**Caenorhabditis elegans nud-2 – Protein nud-2**

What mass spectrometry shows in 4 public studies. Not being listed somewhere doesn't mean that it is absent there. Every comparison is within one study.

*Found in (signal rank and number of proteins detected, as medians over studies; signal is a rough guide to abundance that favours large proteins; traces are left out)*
whole organism	no. 2500 of 4800 (2 studies, 2000 to 3000)
whole animal	no. 3900 of 6000 (1 study)

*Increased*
whole adult C. elegans worms | day 5 vs day 1 of adulthood, wild type | 2.5× (n=4)